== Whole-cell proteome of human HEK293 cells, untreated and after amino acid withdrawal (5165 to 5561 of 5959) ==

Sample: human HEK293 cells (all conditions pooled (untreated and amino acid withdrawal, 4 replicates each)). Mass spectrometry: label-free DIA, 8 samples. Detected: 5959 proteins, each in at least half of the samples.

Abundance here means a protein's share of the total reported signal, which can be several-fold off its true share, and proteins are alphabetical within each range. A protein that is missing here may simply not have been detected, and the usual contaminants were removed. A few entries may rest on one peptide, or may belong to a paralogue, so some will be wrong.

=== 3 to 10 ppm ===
ATP-binding cassette sub-family B member 10, mitochondrial (ABCB10); Tyrosine-protein kinase ABL1 (ABL1); Costars family protein ABRACL (ABRACL); Activity-dependent neuroprotector homeobox protein 2 (ADNP2); Zinc finger protein AEBP2 (AEBP2); AF4/FMR2 family member 1 (AFF1); Delta-aminolevulinic acid dehydratase (ALAD); tRNA (carboxymethyluridine(34)-5-O)-methyltransferase ALKBH8 (ALKBH8); Centrosome-associated protein ALMS1 (ALMS1).
Activating molecule in BECN1-regulated autophagy protein 1 (AMBRA1); AMMECR1-like protein (AMMECR1L); Ankyrin repeat domain-containing protein 10 (ANKRD10); Ankyrin repeat domain-containing protein 13A (ANKRD13A); Anoctamin-6 (ANO6); AP-4 complex subunit sigma-1 (AP4S1); DNA-(apurinic or apyrimidinic site) endonuclease 2 (APEX2); Amyloid beta precursor like protein 2 (APLP2); Rho GTPase-activating protein 19 (ARHGAP19).
Rho guanine nucleotide exchange factor 26 (ARHGEF26); ADP-ribosylation factor-like protein 13B (ARL13B); ARL14 effector protein (ARL14EP); ADP-ribosylation factor-like protein 6-interacting protein 1 (ARL6IP1); Arylsulfatase K (ARSK); Argininosuccinate lyase (ASL); Cyclic AMP-dependent transcription factor ATF-2 (ATF2); Cysteine protease ATG4A (ATG4A); Phospholipid-transporting ATPase IG (ATP11C).
Sodium/potassium-transporting ATPase subunit alpha-3 (ATP1A3); ATP synthase mitochondrial F1 complex assembly factor 2 (ATPAF2); 5-azacytidine-induced protein 2 (AZI2); BAG family molecular chaperone regulator 1 (BAG1); Bcl-2-binding component 3, isoforms 1/2 (BBC3); Cholinesterase (BCHE); Bcl-2-like protein 11 (BCL2L11); BRD4-interacting chromatin-remodeling complex-associated protein (BICRA); Baculoviral IAP repeat-containing protein 2 (BIRC2).
Biogenesis of lysosome-related organelles complex 1 subunit 4 (BLOC1S4); Polycomb complex protein BMI-1 (BMI1); Transcription factor IIIB 90 kDa subunit (BRF1); BRI3-binding protein (BRI3BP); Fanconi anemia group J protein (BRIP1); UPF0547 protein C16orf87 (C16orf87); C1GALT1-specific chaperone 1 (C1GALT1C1); Uncharacterized protein C3orf38 (C3orf38); UPF0415 protein C7orf25 (C7orf25).
Carbonic anhydrase 13 (CA13); Calcineurin-binding protein cabin-1 (CABIN1); Calcium/calmodulin-dependent protein kinase kinase 1 (CAMKK1); Calpain-15 (CAPN15); Coiled-coil domain-containing protein 14 (CCDC14); Coiled-coil domain-containing protein 28B (CCDC28B); Coiled-coil domain-containing protein 77 (CCDC77); Coiled-coil domain-containing protein 8 (CCDC8); Cyclin-T2 (CCNT2).
Cyclin-Y (CCNY); Lymphocyte function-associated antigen 3 (CD58); CDC42 small effector protein 2 (CDC42SE2); Phosphatidate cytidylyltransferase 2 (CDS2); Centrosomal AT-AC splicing factor (CENATAC); Centromere protein K (CENPK); Centrosomal protein of 170 kDa protein B (CEP170B); Centrosome-associated protein 350 (CEP350); Centrosomal protein of 44 kDa (CEP44).
Centrosomal protein of 78 kDa (CEP78); Cilia- and flagella-associated protein 36 (CFAP36); Rab proteins geranylgeranyltransferase component A 1 (CHM); Rab proteins geranylgeranyltransferase component A 2 (CHML); Cytosolic iron-sulfur assembly component 3 (CIAO3); COX assembly mitochondrial protein homolog (CMC1); CCR4-NOT transcription complex subunit 6 (CNOT6); Conserved oligomeric Golgi complex subunit 3 (COG3); Collagen alpha-1(IV) chain (COL4A1).
Collagen alpha-1(VI) chain (COL6A1); COMM domain-containing protein 10 (COMMD10); COMM domain-containing protein 8 (COMMD8); NADPH-dependent 3-demethoxyubiquinone 3-hydroxylase, mitochondrial (COQ7); Ubiquinone biosynthesis protein COQ9, mitochondrial (COQ9); Cytochrome c oxidase assembly protein COX11, mitochondrial (COX11); Cytoplasmic polyadenylation element-binding protein 2 (CPEB2); Cytoplasmic polyadenylation element-binding protein 4 (CPEB4); Serine/threonine-protein phosphatase CPPED1 (CPPED1).
Protein disulfide isomerase CRELD2 (CRELD2); Casein kinase I isoform delta (CSNK1D); Cytochrome b5 reductase 4 (CYB5R4); DDB1- and CUL4-associated factor 15 (DCAF15); DDB1- and CUL4-associated factor 6 (DCAF6); m7GpppN-mRNA hydrolase (DCP2); DCN1-like protein 4 (DCUN1D4); Probable ATP-dependent RNA helicase DDX28 (DDX28); C-myc promoter-binding protein (DENND4A).
DENN domain-containing protein 4C (DENND4C); DEP domain-containing protein 1A (DEPDC1); Diacylglycerol kinase epsilon (DGKE); Divergent protein kinase domain 2A (DIPK2A); Disks large homolog 2 (DLG2); Dedicator of cytokinesis protein 1 (DOCK1); Diphthamide biosynthesis protein 3 (DPH3); Diphthine methyltransferase (DPH7); Dystrobrevin alpha (DTNA).
tRNA-uridine aminocarboxypropyltransferase 2 (DTWD2); Cytoplasmic dynein 2 light intermediate chain 1 (DYNC2LI1); Transcription factor E2F3 (E2F3); Transcription factor E2F4 (E2F4); EF-hand domain-containing protein D1 (EFHD1); Protein EFR3 homolog A (EFR3A); Eukaryotic translation initiation factor 1b (EIF1B); ER membrane protein complex subunit 10 (EMC10); BRCA2-interacting transcriptional repressor EMSY (EMSY).
Ectonucleotide pyrophosphatase/phosphodiesterase family member 1 (ENPP1); Ephrin type-B receptor 4 (EPHB4); Steroid hormone receptor ERR1 (ESRRA); Ecotropic viral integration site 5 protein homolog (EVI5); Nuclease EXOG, mitochondrial (EXOG); Protein phosphatase EYA4 (EYA4); Protein FAM193A (FAM193A); Protein FAM83D (FAM83D); Protein FAM8A1 (FAM8A1).
Tumor necrosis factor receptor superfamily member 6 (FAS); F-box only protein 46 (FBXO46); Protein fem-1 homolog A (FEM1A); Protein fem-1 homolog B (FEM1B); FGFR1 oncogene partner 2 (FGFR1OP2); Bis(5'-adenosyl)-triphosphatase (FHIT); Filamin A-interacting protein 1-like (FILIP1L); FIGNL1-interacting regulator of recombination and mitosis (FIRRM); Choline/ethanolamine transporter FLVCR1 (FLVCR1).
Folylpolyglutamate synthase, mitochondrial (FPGS); Galanin peptides (GAL); Polypeptide N-acetylgalactosaminyltransferase 1 (GALNT1); Transcription factor GATA-4 (GATA4); Lysophospholipase D GDPD1 (GDPD1); Flap endonuclease GEN homolog 1 (GEN1); Glutamine--fructose-6-phosphate aminotransferase [isomerizing] 2 (GFPT2); Gap junction alpha-1 protein (GJA1); D-glucuronyl C5-epimerase (GLCE).
Golgi-associated plant pathogenesis-related protein 1 (GLIPR2); Glutaredoxin-1 (GLRX); Glycolipid transfer protein (GLTP); Dihydroxyacetone phosphate acyltransferase (GNPAT); Vesicle transport protein GOT1B (GOLT1B); EKC/KEOPS complex subunit GON7 (GON7); Golgi SNAP receptor complex member 2 (GOSR2); G protein-regulated inducer of neurite outgrowth 1 (GPRIN1); Eukaryotic peptide chain release factor GTP-binding subunit ERF3B (GSPT2).
Glutathione S-transferase C-terminal domain-containing protein (GSTCD); Histone H1.0 (H1-0); HAUS augmin-like complex subunit 2 (HAUS2); Hypermethylated in cancer 2 protein (HIC2); Hydroxymethylglutaryl-CoA lyase, mitochondrial (HMGCL); 3-hydroxy-3-methylglutaryl-coenzyme A reductase (HMGCR); Homeobox and leucine zipper protein Homez (HOMEZ); Intraflagellar transport protein 140 homolog (IFT140); Intraflagellar transport protein 172 homolog (IFT172).
Immunoglobulin superfamily member 3 (IGSF3); Inhibitor of growth protein 1 (ING1); Inositol polyphosphate 5-phosphatase K (INPP5K); Insulin receptor (INSR); Inositol hexakisphosphate kinase 1 (IP6K1); Interferon regulatory factor 3 (IRF3); Integrin alpha-4 (ITGA4); Tyrosine-protein kinase JAK1 (JAK1); KAT8 regulatory NSL complex subunit 1 (KANSL1).
Kelch repeat and BTB domain-containing protein 6 (KBTBD6); Putative monooxygenase p33MONOX (KIAA1191); Uncharacterized protein KIAA1671 (KIAA1671); Kinesin-like protein KIF27 (KIF27); Krueppel-like factor 13 (KLF13); Kelch-like protein 42 (KLHL42); Histone-lysine N-methyltransferase 2A (KMT2A); KICSTOR complex protein kaptin (KPTN); Keratin, type I cytoskeletal 18 (KRT18).
Dolichyl-diphosphooligosaccharide--protein glycosyltransferase subunit KCP2 (KRTCAP2); KxDL motif-containing protein 1 (KXD1); Kynurenine--oxoglutarate transaminase 1 (KYAT1); Ragulator complex protein LAMTOR5 (LAMTOR5); Ligand-dependent corepressor (LCOR); Galectin-related protein (LGALSL); Lipoyl synthase, mitochondrial (LIAS); LIM domain transcription factor LMO4 (LMO4); LIM domain only protein 7 (LMO7).
Utp12 domain-containing protein (LOC102724159); Lon protease homolog 2, peroxisomal (LONP2); Ligand-dependent nuclear receptor-interacting factor 1 (LRIF1); Leucine-rich repeats and immunoglobulin-like domains protein 1 (LRIG1); Leucine-zipper-like transcriptional regulator 1 (LZTR1); Repressor of RNA polymerase III transcription MAF1 homolog (MAF1); Glycoprotein endo-alpha-1,2-mannosidase (MANEA); Microtubule-associated protein 9 (MAP9); E3 ubiquitin-protein ligase MARCHF5 (MARCHF5).
Serine/threonine-protein kinase MARK1 (MARK1); MAP/microtubule affinity-regulating kinase 3 (MARK3); Colorectal mutant cancer protein (MCC); Methylcrotonoyl-CoA carboxylase subunit alpha, mitochondrial (MCCC1); DNA helicase MCM8 (MCM8); Methyl-CpG-binding protein 2 (MECP2); Mediator of RNA polymerase II transcription subunit 21 (MED21); Mediator of RNA polymerase II transcription subunit 7 (MED7); Melanotransferrin (MELTF).
E3 ubiquitin-protein ligase MIB1 (MIB1); Calcium uptake protein 2, mitochondrial (MICU2); E3 ubiquitin-protein ligase Midline-1 (MID1); Misshapen-like kinase 1 (MINK1); Vacuolar fusion protein MON1 homolog B (MON1B); Protein MROH8 (MROH8); Mitochondrial peptide methionine sulfoxide reductase (MSRA); Metallothionein-1X (MT1X); Mitochondrial fission regulator 2 (MTFR2).
Myotubularin-related protein 12 (MTMR12); Matrix-remodeling-associated protein 7 (MXRA7); Myelin expression factor 2 (MYEF2); NEDD4-binding protein 2 (N4BP2); N-acylethanolamine-hydrolyzing acid amidase (NAAA); NAD kinase (NADK); Probable N-acetyltransferase 14 (NAT14); Neuron navigator 2 (NAV2); Nuclear receptor coactivator 3 (NCOA3).
Neuronal calcium sensor 1 (NCS1); Protein arginine methyltransferase NDUFAF7, mitochondrial (NDUFAF7); Nectin-2 (NECTIN2); E3 ubiquitin-protein ligase NEDD4-like (NEDD4L); Endonuclease 8-like 2 (NEIL2); Serine/threonine-protein kinase Nek1 (NEK1); Serine/threonine-protein kinase Nek4 (NEK4); Nuclear factor 1 C-type (NFIC); NF-kappa-B inhibitor epsilon (NFKBIE).
Protein NPAT (NPAT); NPC intracellular cholesterol transporter 1 (NPC1); COUP transcription factor 1 (NR2F1); Histone-lysine N-methyltransferase, H3 lysine-36 specific (NSD1); Histone-lysine N-methyltransferase NSD3 (NSD3); Bis(5'-nucleosyl)-tetraphosphatase [asymmetrical] (NUDT2); Numb-like protein (NUMBL); Nucleolar and spindle-associated protein 1 (NUSAP1); NTF2-related export protein 1 (NXT1).
ORC ubiquitin ligase 1 (OBI1); Outer dense fiber protein 2 (ODF2); OTU domain-containing protein 3 (OTUD3); Protein PALS1 (PALS1); PAS domain-containing serine/threonine-protein kinase (PASK); Propionyl-CoA carboxylase alpha chain, mitochondrial (PCCA); Protocadherin-7 (PCDH7); mRNA (2'-O-methyladenosine-N(6)-)-methyltransferase (PCIF1); Myomegalin (PDE4DIP).
[Pyruvate dehydrogenase [acetyl-transferring]]-phosphatase 1, mitochondrial (PDP1); Inactive tyrosine-protein kinase PEAK1 (PEAK1); Polyhomeotic-like protein 1 (PHC1); Polyhomeotic-like protein 3 (PHC3); PHD finger protein 21A (PHF21A); Phosphorylase b kinase regulatory subunit alpha, liver isoform (PHKA2); E3 SUMO-protein ligase PIAS3 (PIAS3); E3 SUMO-protein ligase PIAS4 (PIAS4); Phosphatidylinositol 4,5-bisphosphate 3-kinase catalytic subunit alpha isoform (PIK3CA).
1-phosphatidylinositol 3-phosphate 5-kinase (PIKFYVE); Phosphatidylinositol 5-phosphate 4-kinase type-2 beta (PIP4K2B); E3 ubiquitin-protein ligase Praja-1 (PJA1); Plakophilin-2 (PKP2); Group XIIA secretory phospholipase A2 (PLA2G12A); Lysosomal phospholipase A and acyltransferase (PLA2G15); POU domain, class 3, transcription factor 3 (POU3F3); Apoptosis-stimulating of p53 protein 1 (PPP1R13B); Phostensin (PPP1R18).
Protein phosphatase 1 regulatory subunit 21 (PPP1R21); Peripherin (PRPH); Proline-rich protein 5 (PRR5); Ras-related protein Rab-24 (RAB24); Cell cycle checkpoint control protein RAD9A (RAD9A); Ras GTPase-activating protein nGAP (RASAL2); Ras association domain-containing protein 7 (RASSF7); Ribosomal biogenesis factor (RBIS); RNA-binding protein with multiple splicing (RBPMS).
REST corepressor 3 (RCOR3); DNA-binding protein REPIN1 (REPIN1); Reticulophagy regulator 3 (RETREG3); RANBP2-like and GRIP domain-containing protein 5/6 (RGPD5); Ribosomal oxygenase 1 (RIOX1); E3 ubiquitin-protein ligase RLIM (RLIM); E3 ubiquitin-protein ligase RNF10 (RNF10); E3 ubiquitin-protein ligase RNF146 (RNF146); E3 ubiquitin-protein ligase RNF34 (RNF34).
E3 ubiquitin-protein ligase RNF8 (RNF8); Ribosomal protein eL22-like (RPL22L1); Mitochondrial mRNA pseudouridine synthase RPUSD3 (RPUSD3); RNA polymerase I-specific transcription initiation factor RRN3 (RRN3); Regulator of telomere elongation helicase 1 (RTEL1); Reticulon-1 (RTN1); Retinoic acid receptor RXR-alpha (RXRA); Sal-like protein 2 (SALL2); Protein salvador homolog 1 (SAV1).
Syndecan-1 (SDC1); Syndecan-2 (SDC2); Succinate dehydrogenase cytochrome b560 subunit, mitochondrial (SDHC); Selenoprotein N (SELENON); Sentrin-specific protease 2 (SENP2); Sentrin-specific protease 5 (SENP5); Small EDRK-rich factor 2 (SERF2); Leukocyte elastase inhibitor (SERPINB1); Sestrin-1 (SESN1).
SH2 domain-containing protein 4A (SH2D4A); Adapter SH3BGRL (SH3BGRL); SH3 and PX domain-containing protein 2B (SH3PXD2B); SHC SH2 domain-binding protein 1 (SHCBP1); SH3KBP1-binding protein 1 (SHKBP1); Protein SHQ1 homolog (SHQ1); Signal-induced proliferation-associated 1-like protein 1 (SIPA1L1); NAD-dependent protein deacylase sirtuin-6 (SIRT6); Mitochondrial 2-oxodicarboxylate carrier (SLC25A21).
Equilibrative nucleoside transporter 2 (SLC29A2); Solute carrier family 4 member 11 (SLC4A11); Cationic amino acid transporter 2 (SLC7A2); Mothers against decapentaplegic homolog 3 (SMAD3); SWI/SNF-related matrix-associated actin-dependent regulator of chromatin subfamily A-like protein 1 (SMARCAL1); Smoothelin (SMTN); Synaptosomal-associated protein 47 (SNAP47); Sorting nexin-8 (SNX8); Transcription factor Sp1 (SP1).
Transcription factor Sp3 (SP3); Spindlin interactor and repressor of chromatin-binding protein (SPINDOC); Sulfiredoxin-1 (SRXN1); Afadin- and alpha-actinin-binding protein (SSX2IP); Signal transducer and activator of transcription 2 (STAT2); Starch-binding domain-containing protein 1 (STBD1); Serine/threonine-protein kinase STK11 (STK11); Stomatin (STOM); Syntaxin-18 (STX18).
Formylglycine-generating enzyme (SUMF1); Histone-lysine N-methyltransferase SUV39H2 (SUV39H2); Small vasohibin-binding protein (SVBP); Transcriptional adapter 3 (TADA3); TATA box-binding protein-associated factor RNA polymerase I subunit B (TAF1B); TAF5-like RNA polymerase II p300/CBP-associated factor-associated factor 65 kDa subunit 5L (TAF5L); TBC1 domain family member 22A (TBC1D22A); TBC1 domain family member 8B (TBC1D8B); F-box-like/WD repeat-containing protein TBL1X (TBL1X).
TATA box-binding protein-like 2 (TBPL2); T-complex protein 11-like protein 1 (TCP11L1); G/T mismatch-specific thymine DNA glycosylase (TDG); TCF3 fusion partner (TFPT); Transforming growth factor-beta receptor-associated protein 1 (TGFBRAP1); Peroxynitrite isomerase THAP4 (THAP4); Treslin (TICRR); Serine/threonine-protein kinase tousled-like 1 (TLK1); Transmembrane protein 106B (TMEM106B).
Transmembrane protein 192 (TMEM192); Transmembrane protein 39B (TMEM39B); Transmembrane protein 41A (TMEM41A); Tenascin (TNC); TNF receptor-associated factor 3 (TRAF3); TRAF3-interacting protein 1 (TRAF3IP1); Trafficking protein particle complex subunit 8 (TRAPPC8); E3 ubiquitin-protein ligase TRIM21 (TRIM21); Tripartite motif-containing protein 5 (TRIM5).
Activating signal cointegrator 1 (TRIP4); tRNA methyltransferase 10 homolog A (TRMT10A); tRNA:m(4)X modification enzyme TRM13 homolog (TRMT13); tRNA-splicing endonuclease subunit Sen34 (TSEN34); Thiosulfate sulfurtransferase (TST); Tetratricopeptide repeat protein 12 (TTC12); Thioredoxin domain-containing protein 15 (TXNDC15); S-adenosyl-L-methionine-dependent tRNA 4-demethylwyosine synthase TYW1 (TYW1); NEDD8-conjugating enzyme UBE2F (UBE2F).
Ubiquitin-conjugating enzyme E2 J1 (UBE2J1); Ufm1-specific protease 2 (UFSP2); Protein unc-119 homolog A (UNC119); Protein unc-13 homolog B (UNC13B); Ubiquinol-cytochrome c reductase complex assembly factor 5 (UQCC5); Transcription cofactor vestigial-like protein 4 (VGLL4); Intermembrane lipid transfer protein VPS13C (VPS13C); Vacuolar protein sorting-associated protein 26C (VPS26C); Vacuolar protein sorting-associated protein 37C (VPS37C).
Serine/threonine-protein kinase VRK2 (VRK2); Vesicle transport through interaction with t-SNAREs homolog 1B (VTI1B); WASH complex subunit 2C (WASHC2C); WD repeat-containing protein 19 (WDR19); WD repeat-containing protein 7 (WDR7); WD repeat-containing protein 87 (WDR87); WD repeat-containing protein WRAP73 (WRAP73); Bifunctional 3'-5' exonuclease/ATP-dependent helicase WRN (WRN); WW domain-containing oxidoreductase (WWOX).
Tyrosine-protein kinase Yes (YES1); Protein YIPF3 (YIPF3); Protein yippee-like 5 (YPEL5); E3 SUMO-protein ligase ZBED1 (ZBED1); Zinc finger and BTB domain-containing protein 2 (ZBTB2); AN1-type zinc finger protein 5 (ZFAND5); Zinc finger C3H1 domain-containing protein (ZFC3H1); Zinc fingers and homeoboxes protein 3 (ZHX3); Zinc finger MIZ domain-containing protein 2 (ZMIZ2).
Zinc finger MYM-type protein 1 (ZMYM1); Zinc finger protein 131 (ZNF131); Zinc finger protein 185 (ZNF185); Zinc finger protein 24 (ZNF24); Zinc finger protein 330 (ZNF330); Zinc finger protein 444 (ZNF444); Zinc finger protein 511 (ZNF511); Zinc finger-containing ubiquitin peptidase 1 (ZUP1); Protein zwilch homolog (ZWILCH).
ZZ-type zinc finger-containing protein 3 (ZZZ3).